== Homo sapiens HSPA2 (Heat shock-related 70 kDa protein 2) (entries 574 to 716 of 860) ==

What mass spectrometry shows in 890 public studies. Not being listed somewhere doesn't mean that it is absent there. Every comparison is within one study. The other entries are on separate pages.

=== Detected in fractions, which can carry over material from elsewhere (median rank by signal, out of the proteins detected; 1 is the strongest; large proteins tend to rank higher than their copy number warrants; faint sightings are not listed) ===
- liver, RIPA-insoluble fraction  rank 95 of 1600 (1 study)
- white matter, extracellular vesicles  rank 150 of 3500 (1 study)
- cingulate gyrus, sarkosyl-insoluble fraction  rank 92 of 1100 (1 study)
- brain, extracellular vesicles  rank 150 of 2400 (2 studies, 60 to 240)
- middle frontal gyrus, membranes  rank 140 of 1700 (1 study)
- fibroblasts, cytosol  rank 320 of 6100 (1 study)
- cerebral cortex, sarkosyl-insoluble fraction  rank 190 of 1800 (1 study)
- frontal cortex, aggregate-depleted supernatant  rank 180 of 1500 (1 study)
- angular gyrus, Sarkosyl-soluble fraction  rank 300 of 4000 (1 study)
- fibroblasts, cytosol (Homo sapiens with Murine respirovirus)  rank 380 of 5900 (1 study)
- HEK293T cells, mitochondria  rank 260 of 2700 (1 study)
- placenta, extracellular matrix  rank 170 of 1100 (1 study)
- spinal cord, insoluble fraction  rank 140 of 690 (1 study)
- Brodmann area 39 cortex, sarkosyl-insoluble fraction  rank 200 of 1200 (1 study)
- HEK293 cells, Sarkosyl-soluble fraction  rank 330 of 3300 (1 study)
- subventricular zone, extracellular matrix  rank 150 of 700 (1 study)
- brain, total lysate  rank 210 of 1100 (1 study)
- retina, lysis buffer extract  rank 500 of 4400 (1 study)
- cerebral cortex, microvessels  rank 580 of 6100 (1 study)
- hippocampus, extracellular vesicles  rank 220 of 870 (1 study)
- hippocampus, lysis buffer extract  rank 540 of 4300 (1 study)
- aorta, anion exchange late peak  rank 350 of 1700 (1 study)
- cerebral cortex, insoluble fraction  rank 300 of 1200 (1 study)
- aorta, heparin cation exchange peak  rank 380 of 1900 (1 study)
- urine, extracellular vesicles  rank 390 of 1700 (4 studies, 93 to 470)
- HEK293T cells, extracellular vesicles  rank 610 of 4200 (1 study)
- keratinocytes, integrin adhesion complexes  rank 380 of 1500 (1 study)
- naive pluripotent stem cells, chromatin  rank 760 of 5600 (1 study)
- hippocampus, RIPA buffer extract  rank 660 of 4200 (1 study)
- frontal cortex, sarkosyl-insoluble fraction  rank 480 of 2100 (1 study)
- foreskin fibroblasts, cytoplasm  rank 840 of 5900 (1 study)
- HEK293F cells, nucleus  rank 810 of 5100 (1 study)
- aorta, whole extract  rank 510 of 2000 (1 study)
- HEK293F cells, cytoplasm  rank 870 of 5700 (1 study)
- virions (Human betaherpesvirus 5 with Homo sapiens)  rank 500 of 1800 (1 study)
- appendix, lysosome-enriched fraction  rank 590 of 2100 (1 study)
- Huh7 cells, cytoplasm  rank 960 of 5700 (1 study)
- A549 cells, late endosomes (Homo sapiens with Influenza A virus)  rank 1100 of 7200 (1 study)
- NCI-H358 cells in decellularized lung scaffold, extracellular matrix extract (Homo sapiens with Rattus norvegicus)  rank 750 of 3000 (1 study)
- foreskin fibroblasts, nucleus  rank 990 of 4500 (1 study)
- virions (Zaire ebolavirus with Homo sapiens)  rank 880 of 3300 (1 study)
- A549 cells, early endosomes (Homo sapiens with Influenza A virus)  rank 1300 of 7400 (1 study)
- vascular smooth muscle cells, extracellular vesicles  rank 970 of 3900 (1 study)
- fibroblasts, nucleus (Homo sapiens with Murine respirovirus)  rank 1500 of 6600 (1 study)
- fibroblasts, nucleus  rank 1500 of 6600 (1 study)
- retina, RIPA buffer extract  rank 1300 of 4600 (1 study)
- fibroblasts, organelles (Homo sapiens with Murine respirovirus)  rank 1600 of 6700 (1 study)
- fibroblasts, organelles  rank 1700 of 6700 (1 study)

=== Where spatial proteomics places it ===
- cytosol  HEK293 cells, SGBS adipocytes, SGBS preadipocytes, iNeurons, A549 cells

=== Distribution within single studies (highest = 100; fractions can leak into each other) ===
- autonomic ganglia cancer cell lines 100, ovary cancer cell lines 20, prostate cancer cell lines 18, skin cancer cell lines 16, down to urinary tract cancer cells 4
- ABC-1 cells 100, RERF-LC-KJ cells 45, PC-3 cells 7
- HCC70 cells 100, HCC1937 cells 47, BT-549 cells 43, MCF7 cells 36, down to HCC1569 cells 20
- HCC38 cells 100, HCC1143 cells 74, MDA-MB-157 cells 70, HCC1419 cells 37, down to T47D cells 21
- BT-549 cells 100, HCC1937 cells 95, HCC1599 cells 90, SUM185PE cells 56, down to MDA-MB-231 cells 37
- foreskin fibroblasts 100, induced pluripotent stem cells 62, embryoid bodies 56
- induced pluripotent stem cells 100, HT-29 cells 14, RKO cells 5
- foreskin fibroblasts 100, embryonic stem cells 63, embryoid bodies 49
- SET-2 cells 100, UT-7 cells 12, MV4-11 cells 4, ML-2 cells 4, down to SD-1 cells 1
- COG-LL-402h cells 100, MHH-CALL-4 cells 48, TMD5 cells 47, COG-LL-355h cells 47, down to ALL-PO cells 10
- COR-L24 cells 100, KYSE-270 cells 83, TT cells 13, SU.86.86 cells 2
- embryonic stem cells 100, 2102Ep cells 2
- induced pluripotent stem cells 100, iPSC-derived endothelial cells 21
- fractions of trophectoderm stem cells: whole 100, extracellular vesicles 94, nanovesicles 41
- SK-N-AS cells 100, CAL-33 cells 88, HEK293T cells 17, Jurkat cells 8
- adipocytes 100, white adipose tissue 98, stromal vascular fraction 31
- RPE1 cells 100, HEK293T cells 27, HCT116 cells 24, U2OS cells 9
- SK-MEL-2 cells 100, NCI-H1975 cells 15, A431 cells 7, MCF7 cells 5, down to Jurkat cells 1
- cancer-associated fibroblasts culture medium 100, lung cancer cell lines culture medium 79, colorectal cancer cell lines culture medium 76, pancreatic cancer cell lines culture medium 56
- PANC-1 cells 100, Panc 10.05 cells 52, AsPC-1 cells 50, HPAC cells 21, down to MIA PaCa-2 cells 3
- A549 cells 100, MCF7 cells 6, GAMG cells 2, HEK293 cells 1, down to LNCaP cells 1
- KURAMOCHI cells 100, CaOV3 cells 90, OVSAHO cells 81, SK-OV-3 cells 26, down to ES-2 cells 7
- BT-549 cells 100, MCF10A cells 2, MDA-MB-231 cells 1
- fractions of HEK293T cells: REEP5-positive ER membrane vesicles 100, microsomes 43, whole 38
- fractions of MDA-MB-231 cells: large extracellular vesicles 100, small extracellular vesicles 78, blebbisomes 48, motile vesicles 46

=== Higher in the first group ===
- human A375 melanoma cells; riboflavin-deficient vs 1 µM riboflavin medium, 96 h: 2.3-fold (n=5)
- human A549-ACE2 cells; SARS-CoV-2 infection (24 h) vs mock: 1.5-fold (n=4)
- extracellular vesicles isolated from human amniotic fluid; term vs second trimester gestation: 2-fold (n=6)
- human ASC/TERT1 adipose-derived mesenchymal stem cells carrying an empty vector; osteogenic induction for 14 days vs growth medium (day 0), mock control cells: 3.5-fold (n=3)
- human ASC/TERT1 adipose-derived mesenchymal stem cells carrying a control shRNA vector; osteogenic induction for 14 days vs growth medium (day 0), control shRNA cells: 2.2-fold (n=3)
- primary human brain astrocytes cultured from healthy cortical tissue; SARS-CoV-2 infection vs mock: 1.5-fold (n=3)
- primary B cells isolated from human peripheral blood and cultured; EBV infection (4 days) vs uninfected: 2.2-fold (n=3)
- primary B cells isolated from human peripheral blood and cultured; EBV infection (7 days) vs uninfected: 2.1-fold (n=3)
- primary B cells isolated from human peripheral blood and cultured; EBV infection (14 days) vs uninfected: 1.6-fold (n=3)
- primary B cells isolated from human peripheral blood and cultured; EBV infection (28 days) vs uninfected: 1.5-fold (n=3)
- concentrated conditioned medium of human bone marrow-derived multipotent stromal cells cultured in serum-free medium; CHIR99021 vs untreated: 1.6-fold (n=4)
- concentrated conditioned medium of human bone marrow-derived multipotent stromal cells cultured in serum-free medium; CHIR99021 plus IFN-gamma vs untreated: 2-fold (n=4)
- human bone marrow-derived mesenchymal stromal cells expanded in culture; adipogenic differentiation (14 days) vs undifferentiated: 7.6-fold (n=5)
- human BT-549 breast cancer cells vs human MCF-10A breast epithelial cells; BT-549 triple-negative breast cancer cells vs non-tumorigenic MCF-10A cells: 64-fold (n=9)
- human Calu-3 cells; SARS-CoV-2 infection (24 h) vs mock: 1.4-fold (n=3)
- stably transduced human cultured cells; PIM3 overexpression vs empty vector control: 1.9-fold (n=3)
- human neocortex-derived neuroepithelial stem cell cultures; 30 days of differentiation vs undifferentiated stem cells: 5.8-fold (n=3)
- human neocortex-derived neuroepithelial stem cell cultures; 60 days of differentiation vs undifferentiated stem cells: 6.4-fold (n=3)
- human neocortex-derived neuroepithelial stem cell cultures; 90 days of differentiation vs undifferentiated stem cells: 7.3-fold (n=3)
- human neocortex-derived neuroepithelial stem cell cultures; 120 days of differentiation vs undifferentiated stem cells: 4.5-fold (n=2)
- human EW-3 Ewing sarcoma cells with doxycycline-inducible EWSR1-ERG shRNA; doxycycline-induced EWSR1-ERG knockdown vs untreated: 1.7-fold (n=3)
- patient-derived GNS166 glioma stem cells; 5 µM DDI199 (48 h) vs untreated: 12-fold (n=3)
- patient-derived GNS166 glioma stem cells cultured as adherent neural stem cell cultures; 5 µM FRB44 vs untreated: 16-fold (n=4)
- patient-derived GNS166 glioma stem cells cultured as adherent neural stem cell cultures; 5 µM FRB56 vs untreated: 14-fold (n=4)
- urea-soluble insoluble fraction of human HEK293 cells transfected with huntingtin exon 1 constructs; Httex1 72Q vs Httex1 16Q: 8.6-fold (n=3)
- urea-soluble insoluble fraction of human HEK293 cells transfected with huntingtin exon 1 constructs; Httex1 72Q-GFP vs GFP alone: 6.3-fold (n=3)
- human HEK293 cells; MFN2 knockout vs wild type: 1.7-fold (n=5)
- human HEK293 cells; COX6B1 knockout vs wild type: 1.9-fold (n=3)
- human HEK293 cells; ATP5F1B knockout vs wild type: 2-fold (n=3)
- human HEK293 wild-type cells; hypoxia (1% O2, 1 week) vs normoxia (21% O2): 1.7-fold (n=3)
- human HEK293T cells; MG132 vs DMSO in cysteine-free medium: 7.1-fold (n=4)
- CD34-positive hematopoietic stem cells from mobilized peripheral blood of healthy donors, expanded in vitro; 14 days on 2D polystyrene vs day 0: 1.7-fold (n=4)
- CD34-positive hematopoietic stem cells from mobilized peripheral blood of healthy donors, expanded in vitro; 14 days on 3D PDMS scaffolds vs day 0: 2.2-fold (n=4)
- human HT-1080 fibrosarcoma cells; elesclomol with CuCl2 vs vehicle (DMSO): 1.8-fold (n=3)
- proliferative early-passage human IMR90 lung fibroblasts; DMAG-17 (3 days) vs untreated: 3.5-fold (n=3)
- H9 human embryonic stem cells differentiating into induced neurons by NGN2 induction; day 1 vs day 0 of neuronal differentiation: 7.5-fold (n=2)
- H9 human embryonic stem cells differentiating into induced neurons by NGN2 induction; day 2 vs day 0 of neuronal differentiation: 8.4-fold (n=2)
- H9 human embryonic stem cells differentiating into induced neurons by NGN2 induction; day 4 vs day 0 of neuronal differentiation: 3.6-fold (n=2)
- H9 human embryonic stem cells differentiating into induced neurons by NGN2 induction; day 6 vs day 0 of neuronal differentiation: 1.4-fold (n=2); this study has 6 more such comparisons
- human H9 embryonic stem cell-derived induced neurons at day 20 of differentiation; ATG12 knockout vs wild type: 1.6-fold (n=4)
- human iPSC-derived cells carrying doxycycline-inducible NGN2, cultured feeder-free; day 7 of neuronal induction vs undifferentiated iPSCs: 3.8-fold (n=3)
- human iPSC-derived cells carrying doxycycline-inducible NGN2, cultured feeder-free; day 14 of neuronal induction vs undifferentiated iPSCs: 1.5-fold (n=3)
- human induced pluripotent stem cells 201B7 vs human dermal fibroblasts HDF1388 in culture; iPSC 201B7 vs parental dermal fibroblasts: 2-fold (n=3)
- human KOLF2.1J iPSCs differentiated into neurons in culture; day 28 of neuronal differentiation vs undifferentiated iPSCs: 1.6-fold (n=5)
- human NGN3-inducible iPSC-derived neurons (NGN3m line) differentiated in culture; day 1 vs day 0 of doxycycline-induced NGN3 differentiation: 6.7-fold (n=3)
- human NGN3-inducible iPSC-derived neurons (NGN3m line) differentiated in culture; day 3 vs day 0 of doxycycline-induced NGN3 differentiation: 6-fold (n=3)
- human NGN3-inducible iPSC-derived neurons (NGN3m line) differentiated in culture; day 5 vs day 0 of doxycycline-induced NGN3 differentiation: 2.8-fold (n=3)
- immortalized human KM155C25 skeletal muscle satellite cells; differentiation day 1 (24 h) vs proliferating myoblasts (day -1): 1.6-fold (n=3)
- immortalized human KM155C25 skeletal muscle satellite cells; differentiation day 2 (48 h) vs proliferating myoblasts (day -1): 1.7-fold (n=3)
- immortalized human KM155C25 skeletal muscle satellite cells; differentiation day 3 (72 h) vs proliferating myoblasts (day -1): 1.5-fold (n=3)
- immortalized human KM155C25 skeletal muscle satellite cells; differentiation day 4 (96 h) vs proliferating myoblasts (day -1): 1.3-fold (n=3)
- left ventricular myocardial tissue of human adults; aortic valve stenosis vs mitral valve regurgitation: 1.6-fold (n=17)
- liver tissue from patients with hepatocellular carcinoma; hepatocellular carcinoma tumor vs adjacent non-tumor tissue: 2-fold (n=124)
- formalin-fixed paraffin-embedded liver tissue from patients with hepatocellular carcinoma; lymphocyte-rich hepatocellular carcinoma vs adjacent normal tissue: 4.3-fold (n=13)
- human MCF7 breast cancer cells; long-term estrogen-deprived (LTED) vs parental, both serum-starved and unstimulated: 1.6-fold (n=3)
- human MCF7 breast cancer cells; long-term estrogen deprivation vs parental regular medium: 1.8-fold (n=3)
- human PANC-1 pancreatic cancer cells; RMC-7977 (168 h) vs DMSO: 1.9-fold (n=3)
- human PaTu-8902 pancreatic cancer cells; 5 uM brequinar (24 h) vs DMSO: 1.4-fold (n=3)
- human PaTu-8902 pancreatic cancer cells; 500 nM brequinar (7 days) vs DMSO: 1.5-fold (n=3)
- human PaTu-8902 pancreatic cancer cells; 5 uM brequinar (7 days) vs DMSO: 1.8-fold (n=3)
- human PaTu-8988T pancreatic cancer cells; 5 uM brequinar (24 h) vs DMSO: 1.6-fold (n=3)
- neurons differentiated from human pluripotent stem cells; fragile X syndrome vs control: quantified only in FXS (n=4)
- laser-microdissected cells from formalin-fixed prostate tissue of a patient with signet ring cell carcinoma; signet ring carcinoma cells vs non-cancerous epithelial cells: 1.7-fold (n=3)
- human PSN1 pancreatic cancer cells; JNJ-64619178 plus indisulam (96 h) vs DMSO: 1.5-fold (n=8)
- human ReNcell neural stem cells differentiated into neurons; day 8 vs day 0 of neuronal induction, 2D culture: 2.3-fold (n=2)
- human ReNcell neural stem cells differentiated into neurons; day 18 vs day 0 of neuronal induction, 2D culture: 2.5-fold (n=2)
- human ReNcell neural stem cells differentiated into neurons; day 18 vs day 0 of neuronal induction, 3D culture: 1.6-fold (n=2)
- right ventricular myocardium of human hearts; HFrEF without right ventricular dysfunction vs non-failing donor hearts: 2-fold (n=10)
- right ventricular myocardium of human hearts; HFrEF with right ventricular dysfunction vs non-failing donor hearts: 3.3-fold (n=10)